DNPH1 2'-deoxynucleoside 5'-phosphate N-hydrolase 1 in Cricetulus griseus

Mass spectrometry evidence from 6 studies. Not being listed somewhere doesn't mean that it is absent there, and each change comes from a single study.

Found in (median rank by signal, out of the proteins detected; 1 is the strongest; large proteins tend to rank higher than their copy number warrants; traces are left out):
CHO cells; no. 540 of 1100 (1 study)
CHO-K1 cells; no. 1200 of 3700 (4 studies, 400 to 1800)
V79 cells; no. 1500 of 2200 (1 study)
CHO-K1GS cells; no. 3200 of 4700 (1 study)